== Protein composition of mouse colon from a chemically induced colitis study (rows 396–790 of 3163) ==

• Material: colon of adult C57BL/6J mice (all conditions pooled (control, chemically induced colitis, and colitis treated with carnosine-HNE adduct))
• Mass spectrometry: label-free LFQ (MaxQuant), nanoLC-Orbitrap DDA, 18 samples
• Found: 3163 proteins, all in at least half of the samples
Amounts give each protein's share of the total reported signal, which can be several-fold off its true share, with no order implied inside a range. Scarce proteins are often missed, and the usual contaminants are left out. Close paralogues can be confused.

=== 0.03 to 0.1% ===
• Acadvl
• Aco1
• Akr1c13
• Ap1b1
• Apoa1
• Arcn1
• Arpc4
• Cav1
• Cct5
• Cdc42
• Chil3
• Cox6b1
• Cox6c
• Ctnnb1
• Ctnnd1
• Dhx9
• Eef1d
• Eprs1
• Gc
• H1-0
• H2ac21
• Immt
• Lap3
• Lgals9
• Mcpt1
• Mpo
• Mthfd1
• Myo1c
• Ndufv1
• P01878, Ig alpha chain C region
• Pdlim1
• Pgm1
• Prdx4
• Rab7a
• Rac1/Rac3
• Rap1a
• Rpl23a
• Rpl24
• Rpl9
• Rps20
• Sec23b
• Serpinc1
• Serpinh1
• Sfpq
• Sorbs1
• Sri
• Suclg1
• Suclg2
• Tpm4
• Ywhag
• Ywhah

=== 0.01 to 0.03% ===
• Abhd14b
• Acadm
• Actr1b
• Adh5
• Adk
• Ahcyl2
• Aifm1
• Ak2
• Ak3
• Alad
• Aldh1a1
• Aldh9a1
• Aldob
• Alox15
• Ang4
• Ankrd13a
• Anxa7
• Ap2a2
• Ap2b1
• Apcs
• Arf4
• Arhgap1
• Arhgdib
• Arih2
• Arpc3
• Arpc5
• Ass1
• Atp5f1d
• Atp5mf
• Atp5mg
• Atp6v1a
• Atp6v1b2
• B3gnt7
• Bcat2
• Bdh1
• Btf3
• C4b
• Ca3
• Cad
• Cand1
• Capg
• Capn1
• Capn2
• Capns1
• Capza1
• Capza2
• Cbr1
• Cdh1
• Cfh
• Chdh
• Ckap4
• Ckm
• Cndp2
• Col1a1
• Col4a1
• Col4a2
• Coro1b
• Cotl1
• Cox5a
• Cox6a1
• Cpne3
• Cpt2
• Crip1
• Crip2
• Cstb
• Ctsb
• Ctsd
• Dars1
• Dbi
• Ddb1
• Ddx1
• Ddx3x/D1Pas1
• Decr1
• Dlat
• Dlst
• Dmbt1
• Dnm2
• Dnpep
• Dpp3
• Dpysl3
• Ear6
• Echs1
• Eef1b
• Ehd1
• Ehd4
• Eif2s1
• Eif2s3x
• Eif3a
• Eif3b
• Eif3c
• Eif3d
• Eif3l
• Eif4g1
• Eppk1
• Erp44
• Esyt1
• F13a1
• Fabp4
• Fbl
• Fbp2
• Fdps
• Fkbp1a
• Fkbp4
• Fth1
• Ftl1
• G6pdx
• Galnt7
• Gars1
• Gda
• Gdi1
• Gfus
• Glg1
• Glo1
• Gmppb
• Gnb1
• Golm1
• Got1
• Gpa33
• Gpd2
• Gpx2
• Gsdmc2
• Gsta4
• Gstm2
• H2-L
• H2az2/H2az1
• Hao2
• Hk2
• Hnrnpa1
• Hnrnpab
• Hnrnpc
• Hnrnpd
• Hnrnph1
• Hnrnpul2
• Hsd11b2
• Hsd17b10
• Hsd17b12
• Idh3b
• Idh3g
• Ipo5
• Iqgap2
• Itga1
• Itga5
• Itgb2
• Itih1
• Itln1b
• Khsrp
• Kif5b
• Klk1
• Lama4
• Lama5
• Lamb1
• Lamb2
• Lars1
• Ldhb
• Letm1
• Lman1
• Lman2
• Lmod1
• Lpo
• Lrpprc
• Ltf
• Manf
• Mapk1
• Mapk3
• Mcpt2
• Me2
• Mecr
• Mfap4
• Mgst3
• Mtch2
• Mug1
• Mybbp1a
• Myl12b
• Myl3
• Myo1a
• Myo1d
• Myo6
• Naca
• Nars1
• Ndufa10
• Ndufa8
• Ndufs2
• Ndufs3
• Ngp
• Niban1
• Nmes1
• Nnt
• Nono
• Npepps
• Ogn
• Ola1
• Oxct1
• Pa2g4
• Papss1
• Papss2
• Parva
• Pcna
• Pcx
• Pdha1
• Pdhb
• Pdia5
• Pfkl
• Pgm2
• Pgm3
• Pigr
• Pla2g2a
• Pla2g4c
• Pls1
• Pmm2
• Pnp
• Por
• Ppp1r12a
• Ppp2ca
• Prdx3
• Prelp
• Prkcsh
• Prpf19
• Prpf8
• Psma1
• Psma2
• Psma3
• Psma4
• Psma6
• Psma7
• Psmb1
• Psmb3
• Psmb4
• Psmc2
• Psmc5
• Psmd1
• Psmd11
• Psmd13
• Psmd2
• Psmd3
• Psme1
• Psme2
• Ptges3
• Qars1
• Rab11b
• Rab14
• Rab2a
• Rab5c
• Ranbp1
• Rars1
• Rbm3
• Rmdn1
• Rpl13a
• Rpl18a
• Rpl19
• Rpl21
• Rpl26
• Rpl28
• Rpl31
• Rpl32
• Rpl34
• Rpl35
• Rpl36
• Rpl38
• Rps10
• Rps15
• Rps21
• Rps23
• Rps24
• Rps25
• Rps26
• Rps27
• Rps28
• Rps6ka1
• Rras
• Rsu1
• Rtcb
• S100a8
• Sacm1l
• Samhd1
• Sar1a
• Sars1
• Sdhb
• Sec13
• Sec31a
• Sec61a1
• Septin2
• Septin7
• Serbp1
• Serpina1b
• Set
• Sfn
• Sfxn1
• Slc12a2
• Slc25a10
• Slc25a11
• Slc25a12
• Slc25a24
• Slmap
• Smc1a
• Snrnp200
• Snrpd1
• Snx2
• Sod2
• Spr
• Srsf3
• Ssb
• Stard10
• Stip1
• Stt3a
• Sucla2
• Syncrip
• Tardbp
• Tars1
• Tgfb1i1
• Tgfbi
• Tinagl1
• Tm9sf2
• Tm9sf3
• Tmed10
• Tmed9
• Tpd52
• Tpm3-rs7
• Tpt1
• Trap1
• Trim28
• Tspan8
• Tst
• Tuba1c
• Tuba4a
• Tubb2a
• Txnrd1
• Uap1
• Ube2l3
• Ube2n
• Ugdh
• Ugt1a7
• Uqcrb
• Uqcrfs1
• Usp5
• Vars1
• Vasp
• Vat1
• Vdac3
• Vps35
• Vtn
• Vwa5a
• Wars1
• Xdh
• Ybx1